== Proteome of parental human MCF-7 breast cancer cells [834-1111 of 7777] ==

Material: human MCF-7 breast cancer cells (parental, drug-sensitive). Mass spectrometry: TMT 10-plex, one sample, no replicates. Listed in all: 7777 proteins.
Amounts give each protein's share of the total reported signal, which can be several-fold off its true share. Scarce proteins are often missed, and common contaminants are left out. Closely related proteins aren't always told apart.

Exportin-5 (XPO5): 0.027%; Protein mago nashi homolog (MAGOH): 0.027%; Rac GTPase-activating protein 1 (RACGAP1): 0.027%; 40S ribosomal protein S14 (RPS14): 0.027%; Peroxiredoxin-4 (PRDX4): 0.027%; Nucleobindin-1 (NUCB1): 0.027%; Gelsolin (GSN): 0.027%; 2-oxoadipate dehydrogenase complex component E1 (DHTKD1): 0.027%; Small ribosomal subunit protein eS25 (RPS25): 0.027%; DnaJ homolog subfamily A member 1 (DNAJA1): 0.027%; Ran-specific GTPase-activating protein (RANBP1): 0.027%; Erlin-2 (ERLIN2): 0.027%; 14-3-3 protein beta/alpha (YWHAB): 0.027%; Carnitine O-palmitoyltransferase 2, mitochondrial (CPT2): 0.027%; Transport and Golgi organization protein 1 homolog (MIA3): 0.027%; Vesicle-associated membrane protein-associated protein A (VAPA): 0.027%; ATP-binding cassette sub-family D member 3 (ABCD3): 0.027%; Pumilio homolog 3 (PUM3): 0.027%; Bromodomain adjacent to zinc finger domain protein 1A (BAZ1A): 0.027%; SUMO-activating enzyme subunit 1 (SAE1): 0.027%; Phosphatidylethanolamine-binding protein 1 (PEBP1): 0.027%; Ras-related protein Rab-10 (RAB10): 0.027%; Caprin-1 (CAPRIN1): 0.027%; Prostaglandin E synthase 2 (PTGES2): 0.027%; Actin-related protein 2 (ACTR2): 0.027%.
40S ribosomal protein S15a (H3BN98): 0.027%; Cytochrome c oxidase subunit 6B1 (COX6B1): 0.027%; Translational activator of cytochrome c oxidase 1 (TACO1): 0.027%; Delta-1-pyrroline-5-carboxylate dehydrogenase, mitochondrial (ALDH4A1): 0.027%; von Willebrand factor A domain-containing protein 8 (VWA8): 0.026%; Succinate--CoA ligase (SUCLA2): 0.026%; Anterior gradient protein 2 homolog (AGR2): 0.026%; Replication factor C subunit 1 (RFC1): 0.026%; Signal peptide peptidase (HM13): 0.026%; Nucleolar complex protein 3 homolog (NOC3L): 0.026%; Cullin-1 (CUL1): 0.026%; WD repeat-containing protein 43 (WDR43): 0.026%; Flap endonuclease 1 (FEN1): 0.026%; Translationally-controlled tumor protein (TPT1): 0.026%; Small nuclear ribonucleoprotein-associated proteins B and B' (SNRPB): 0.026%; Dipeptidyl peptidase 3 (DPP3): 0.026%; ATP-binding cassette sub-family F member 1 (ABCF1): 0.026%; Neutral amino acid transporter B(0) (SLC1A5): 0.026%; Endothelial differentiation-related factor 1 (EDF1): 0.026%; Junction plakoglobin (JUP): 0.026%; Ribosome biogenesis protein BMS1 homolog (BMS1): 0.026%; Cathepsin D (CTSD): 0.026%; Eukaryotic translation initiation factor 3 subunit L (EIF3L): 0.026%; Eukaryotic translation initiation factor 4B (EIF4B): 0.026%; Bromodomain-containing protein 4 (BRD4): 0.026%.
DNA ligase 3 (LIG3): 0.026%; Replication protein A 70 kDa DNA-binding subunit (RPA1): 0.026%; Lanosterol synthase (LSS): 0.026%; DNA repair nuclease/redox regulator APEX1 (APEX1): 0.026%; A-kinase anchor protein 1, mitochondrial (AKAP1): 0.026%; DnaJ homolog subfamily A member 2 (DNAJA2): 0.026%; General vesicular transport factor p115 (USO1): 0.025%; Ran GTPase-activating protein 1 (RANGAP1): 0.025%; Neural cell adhesion molecule L1 (L1CAM): 0.025%; Eukaryotic translation initiation factor 3 subunit E (EIF3E): 0.025%; Cytochrome c oxidase subunit NDUFA4 (NDUFA4): 0.025%; Nicotinamide phosphoribosyltransferase (NAMPT): 0.025%; Clustered mitochondria protein homolog (CLUH): 0.025%; Glycogen phosphorylase, liver form (PYGL): 0.025%; Zinc finger CCCH domain-containing protein 11A (ZC3H11A): 0.025%; U3 small nucleolar RNA-associated protein 6 homolog (UTP6): 0.025%; Nascent polypeptide-associated complex subunit alpha (NACA): 0.025%; Wolframin (WFS1): 0.025%; Seryl-tRNA synthetase (SARS1): 0.025%; Ras-related protein Rab-5A (RAB5A): 0.025%; UV excision repair protein RAD23 homolog B (RAD23B): 0.025%; Small ribosomal subunit protein uS9m (MRPS9): 0.025%; Actin-like protein 6A (ACTL6A): 0.025%; Prolyl 4-hydroxylase subunit alpha-1 (P4HA1): 0.025%; Apoptosis inhibitor 5 (API5): 0.025%.
Peptidyl-prolyl cis-trans isomerase FKBP8 (FKBP8): 0.025%; Double-strand-break repair protein rad21 homolog (RAD21): 0.025%; Chromodomain-helicase-DNA-binding protein 1 (CHD1): 0.025%; Enhancer of mRNA-decapping protein 4 (EDC4): 0.025%; Threonine--tRNA ligase, mitochondrial (TARS2): 0.025%; Proteasome subunit beta type-1 (PSMB1): 0.025%; Nuclear autoantigenic sperm protein (NASP): 0.025%; Sodium/potassium-transporting ATPase subunit beta-3 (ATP1B3): 0.025%; Protein Red (IK): 0.025%; DNA mismatch repair protein Msh2 (MSH2): 0.025%; Microsomal glutathione S-transferase 1 (MGST1): 0.025%; Cytochrome c oxidase subunit 6C (COX6C): 0.025%; Hydroxysteroid dehydrogenase-like protein 2 (HSDL2): 0.025%; Cadherin-1 (CDH1): 0.025%; Ras-related C3 botulinum toxin substrate 1 (RAC1): 0.025%; Nuclear RNA export factor 1 (NXF1): 0.025%; RNA-binding protein 12B (RBM12B): 0.025%; Histone deacetylase 1 (HDAC1): 0.024%; Small ribosomal subunit protein uS10 (RPS20): 0.024%; Adenine phosphoribosyltransferase (APRT): 0.024%; LLGL scribble cell polarity complex component 2 (LLGL2): 0.024%; Transmembrane 9 superfamily member 3 (TM9SF3): 0.024%; Myosin regulatory light chain 12B (MYL12B): 0.024%; Ubiquitin carboxyl-terminal hydrolase 5 (USP5): 0.024%; Ras-related protein Rab-6A (RAB6A): 0.024%.
DnaJ homolog subfamily C member 14 (H0YHG0): 0.024%; Histone H1.0 (H1-0): 0.024%; Protein NipSnap homolog 1 (NIPSNAP1): 0.024%; ADP/ATP translocase 1 (SLC25A4): 0.024%; Ganglioside-induced differentiation-associated protein 1 (GDAP1): 0.024%; Guanine nucleotide-binding protein-like 3 (GNL3): 0.024%; CUG triplet repeat, RNA binding protein 1, isoform CRA_c (CELF1): 0.024%; SUMO-activating enzyme subunit 2 (UBA2): 0.024%; RNA transcription, translation and transport factor protein (RTRAF): 0.024%; Sarcoplasmic/endoplasmic reticulum calcium ATPase 3 (ATP2A3): 0.024%; Ras-related protein Rab-1A (RAB1A): 0.024%; Putative lipid scramblase CLPTM1 (CLPTM1): 0.024%; Superoxide dismutase [Mn], mitochondrial (SOD2): 0.024%; Pyridoxal-dependent decarboxylase domain-containing protein 1 (PDXDC1): 0.024%; ADP/ATP translocase 3 (SLC25A6): 0.024%; Large ribosomal subunit protein mL39 (MRPL39): 0.024%; Very-long-chain enoyl-CoA reductase (TECR): 0.024%; Myosin light polypeptide 6 (MYL6): 0.024%; E3 ubiquitin-protein ligase BRE1A (RNF20): 0.024%; Protein transport protein Sec24C (SEC24C): 0.024%; Ras-related protein Rab-35 (RAB35): 0.024%; Flotillin-1 (FLOT1): 0.024%; Histone H1.2 (H1-2): 0.024%; THO complex subunit 1 (THOC1): 0.024%; Ras-related protein Rab-14 (RAB14): 0.024%.
L-xylulose reductase (DCXR): 0.024%; Actin-related protein 2/3 complex subunit 2 (ARPC2): 0.024%; Lysine-specific demethylase 2A (KDM2A): 0.024%; Radixin (RDX): 0.024%; Band 4.1-like protein 2 (EPB41L2): 0.024%; Sorting and assembly machinery component 50 homolog (SAMM50): 0.024%; Signal peptidase complex subunit 2 (SPCS2): 0.024%; Cyclin-dependent kinase 11B (CDK11B): 0.024%; Kinesin light chain (KLC1): 0.024%; Stearoyl-CoA desaturase (SCD): 0.024%; Zinc finger CCCH domain-containing protein 18 (ZC3H18): 0.024%; Protein transport protein Sec61 subunit alpha isoform 1 (SEC61A1): 0.024%; High mobility group nucleosome-binding domain-containing protein 3 (HMGN3): 0.024%; FAST kinase domain-containing protein 4 (TBRG4): 0.024%; High mobility group protein B2 (HMGB2): 0.024%; Tropomyosin alpha-1 chain (TPM1): 0.024%; Septin-2 (SEPTIN2): 0.023%; Ribosomal RNA processing protein 1 homolog B (RRP1B): 0.023%; 40S ribosomal protein S15 (RPS15): 0.023%; Peroxisomal acyl-coenzyme A oxidase 3 (ACOX3): 0.023%; KRR1 small subunit processome component homolog (KRR1): 0.023%; Thiosulfate sulfurtransferase (TST): 0.023%; Tricarboxylate transport protein, mitochondrial (SLC25A1): 0.023%; Transmembrane protein 214 (TMEM214): 0.023%; Palmitoyl-protein hydrolase 1 (PPT1): 0.023%.
Serine palmitoyltransferase 2 (SPTLC2): 0.023%; DnaJ homolog subfamily B member 11 (DNAJB11): 0.023%; Catalase (CAT): 0.023%; Glycerol-3-phosphate dehydrogenase 1-like protein (GPD1L): 0.023%; RNA polymerase-associated protein CTR9 homolog (CTR9): 0.023%; Protein flightless-1 homolog (FLII): 0.023%; Leucine-rich repeat-containing protein 47 (LRRC47): 0.023%; Vacuolar protein sorting-associated protein 45 (VPS45): 0.023%; Cytochrome c oxidase subunit 2 (MT-CO2): 0.023%; Paired amphipathic helix protein Sin3a (SIN3A): 0.023%; Metastasis-associated protein MTA1 (MTA1): 0.023%; Flotillin-2 (FLOT2): 0.023%; Golgin subfamily A member 5 (GOLGA5): 0.023%; Nucleolar GTP-binding protein 2 (GNL2): 0.023%; Large ribosomal subunit protein eL36 (RPL36): 0.023%; Cleavage and polyadenylation specificity factor subunit 6 (CPSF6): 0.023%; Ubiquitin conjugation factor E4 A (UBE4A): 0.023%; Mitochondrial dicarboxylate carrier (SLC25A10): 0.023%; Poly(rC)-binding protein 1 (PCBP1): 0.023%; FAS-associated factor 2 (FAF2): 0.023%; Polymerase delta-interacting protein 2 (POLDIP2): 0.023%; Tropomodulin-3 (TMOD3): 0.023%; U2 small nuclear ribonucleoprotein A' (SNRPA1): 0.023%; Nuclear pore complex protein Nup88 (NUP88): 0.023%; NADH dehydrogenase [ubiquinone] iron-sulfur protein 3, mitochondrial (NDUFS3): 0.023%.
Cytoplasmic FMR1-interacting protein 1 (CYFIP1): 0.023%; Transcriptional repressor p66-alpha (GATAD2A): 0.023%; Signal recognition particle receptor subunit alpha (SRPRA): 0.023%; HLA class I histocompatibility antigen, A alpha chain (HLA-A): 0.023%; REST corepressor 1 (RCOR1): 0.023%; Cytochrome c oxidase subunit 5B, mitochondrial (COX5B): 0.023%; Trifunctional purine biosynthetic protein adenosine-3 (GART): 0.023%; Splicing factor 45 (RBM17): 0.023%; Catenin beta-1 (CTNNB1): 0.023%; Helicase MOV-10 (MOV10): 0.023%; Cell division control protein 42 homolog (CDC42): 0.023%; Intermembrane lipid transfer protein VPS13A (VPS13A): 0.023%; Splicing factor 1 (SF1): 0.023%; GDNF family receptor alpha-1 (GFRA1): 0.022%; WW domain-binding protein 11 (WBP11): 0.022%; Ladinin-1 (LAD1): 0.022%; Asparagine--tRNA ligase, cytoplasmic (NARS1): 0.022%; Cell growth-regulating nucleolar protein (LYAR): 0.022%; Transmembrane protein 43 (TMEM43): 0.022%; Nucleolar protein 11 (NOL11): 0.022%; Nuclear pore complex protein Nup107 (NUP107): 0.022%; Small ribosomal subunit protein uS5m (MRPS5): 0.022%; Pyruvate dehydrogenase protein X component, mitochondrial (PDHX): 0.022%; DUF3456 domain-containing protein (F8W031): 0.022%; Crooked neck-like protein 1 (CRNKL1): 0.022%.
Reticulon-4 (RTN4): 0.022%; 60S ribosomal protein L36a (RPL36A): 0.022%; RNA helicase aquarius (AQR): 0.022%; Utp12 domain-containing protein (LOC102724159): 0.022%; Proteasome subunit beta type-5 (PSMB5): 0.022%; High mobility group protein B3 (HMGB3): 0.022%; 28 kDa heat- and acid-stable phosphoprotein (PDAP1): 0.022%; Propionate--CoA ligase (ACSS3): 0.022%; Integrin alpha-V (ITGAV): 0.022%; Ribonucleoside-diphosphate reductase large subunit (RRM1): 0.022%; Inverted formin-2 (INF2): 0.022%; Aminoacyl tRNA synthase complex-interacting multifunctional protein 1 (AIMP1): 0.022%; Procollagen galactosyltransferase 1 (COLGALT1): 0.022%; Stathmin (STMN1): 0.022%; MYND-type zinc finger-containing chromatin reader ZMYND8 (ZMYND8): 0.022%; RNA-binding protein 15 (RBM15): 0.022%; Damage-control phosphatase ARMT1 (ARMT1): 0.022%; Serine/threonine-protein kinase MRCK beta (CDC42BPB): 0.022%; LIM domain and actin-binding protein 1 (LIMA1): 0.022%; Lipopolysaccharide-responsive and beige-like anchor protein (LRBA): 0.022%; Nuclear cap-binding protein subunit 1 (NCBP1): 0.022%; Cytochrome c oxidase assembly protein COX16 homolog, mitochondrial (SYNJ2BP-COX16): 0.022%; Protein HTATIP2 (HTATIP2): 0.022%; U3 small nucleolar RNA-associated protein 4 homolog (UTP4): 0.022%; RNA-binding protein 10 (RBM10): 0.022%.
E3 ubiquitin/ISG15 ligase TRIM25 (TRIM25): 0.022%; Helicase-like transcription factor (HLTF): 0.022%; Eukaryotic translation initiation factor 3 subunit I (EIF3I): 0.022%; eIF5-mimic protein 2 (BZW1): 0.022%; Cullin-4B (CUL4B): 0.022%; Mitotic deacetylase-associated SANT domain protein (MIDEAS): 0.022%; RNA exonuclease 4 (REXO4): 0.022%; Calcium homeostasis endoplasmic reticulum protein (CHERP): 0.022%; Endoplasmic reticulum transmembrane helix translocase (ATP13A1): 0.022%; Peroxisomal acyl-coenzyme A oxidase 1 (ACOX1): 0.022%; ERO1-like protein alpha (ERO1A): 0.022%; Ribosomal protein eS27-like (RPS27L): 0.022%; Methylmalonyl-CoA mutase, mitochondrial (MMUT): 0.022%; Basigin (BSG): 0.022%; Leukotriene A-4 hydrolase (LTA4H): 0.022%; Serine/arginine-rich splicing factor 2 (SRSF2): 0.022%; 26S proteasome non-ATPase regulatory subunit 4 (PSMD4): 0.021%; cAMP-dependent protein kinase type II-alpha regulatory subunit (PRKAR2A): 0.021%; Protein arginine N-methyltransferase 5 (PRMT5): 0.021%; Fanconi anemia group I protein (FANCI): 0.021%; Ubiquitin carboxyl-terminal hydrolase 39 (USP39): 0.021%; Glutathione reductase, mitochondrial (GSR): 0.021%; Large ribosomal subunit protein eL22 (RPL22): 0.021%; SWI/SNF-related matrix-associated actin-dependent regulator of chromatin subfamily D member 2 (SMARCD2): 0.021%; Large ribosomal subunit protein eL14 (RPL14): 0.021%.
Serine/threonine-protein kinase PRP4 homolog (PRP4K): 0.021%; Tryptophan--tRNA ligase, cytoplasmic (WARS1): 0.021%; Eukaryotic translation initiation factor 3 subunit G (EIF3G): 0.021%; Transcription factor BTF3 (BTF3): 0.021%; Cyclin-dependent kinase 1 (CDK1): 0.021%; Septin (SEPTIN11): 0.021%; Pre-mRNA-splicing factor ATP-dependent RNA helicase DHX16 (DHX16): 0.021%; A-kinase anchor protein 9 (AKAP9): 0.021%; Supervillin (SVIL): 0.021%; Serine/threonine-protein kinase VRK1 (VRK1): 0.021%; Serine/threonine-protein kinase PAK 2 (PAK2): 0.021%; Ubiquitin carboxyl-terminal hydrolase 9X (USP9X): 0.021%; Glucosylceramidase (GBA): 0.021%; N-acetylneuraminate-9-phosphate synthase (NANS): 0.021%; Tetraspanin (CD9): 0.021%; Histidine--tRNA ligase (HARS2): 0.021%; Nipped-B protein (NIPBL): 0.021%; ATP-dependent RNA helicase DDX19A (DDX19A): 0.021%; HCG2044781 (PEDS1-UBE2V1): 0.021%; U3 small nucleolar RNA-associated protein 15 homolog (UTP15): 0.021%; Alpha-(1,6)-fucosyltransferase (FUT8): 0.021%; Reticulocalbin-2 (RCN2): 0.021%; Transcriptional repressor CTCF (CTCF): 0.021%; Dehydrogenase/reductase SDR family member 7 (DHRS7): 0.021%; UTP--glucose-1-phosphate uridylyltransferase (UGP2): 0.021%.
Protein transport protein Sec31A (SEC31A): 0.021%; Pyrroline-5-carboxylate reductase 1, mitochondrial (PYCR1): 0.021%; Nucleolar protein 16 (NOP16): 0.021%.